Alpha-synuclein knockout versus wild-type mouse brain crude synaptic vesicles at 3 months

Crude synaptic vesicle fractions were compared between 3-month-old mice lacking alpha-synuclein and wild-type mice of the same age. Alpha-synuclein is a small presynaptic protein that binds synaptic vesicle membranes and is thought to regulate vesicle clustering and release. Its aggregation underlies Parkinson's disease and other synucleinopathies.

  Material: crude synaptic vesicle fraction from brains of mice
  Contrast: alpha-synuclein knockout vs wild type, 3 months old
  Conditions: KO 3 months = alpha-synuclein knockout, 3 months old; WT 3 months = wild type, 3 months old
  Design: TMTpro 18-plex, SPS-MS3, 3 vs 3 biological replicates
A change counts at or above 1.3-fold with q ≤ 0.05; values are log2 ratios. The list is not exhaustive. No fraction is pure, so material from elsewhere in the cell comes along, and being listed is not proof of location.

Of 2770 proteins compared, none was higher and 1 lower in “KO 3 months” than in “WT 3 months”.

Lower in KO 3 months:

| gene | log2 ratio | same direction in | q |
| --- | --- | --- | --- |
| Snca | -1.1 | 3/3 | 0.001 |

Alpha-synuclein itself falls clearly in the knockout. Isobaric-tag quantification compresses ratios, so the true loss in the knockout is larger than the measured fold.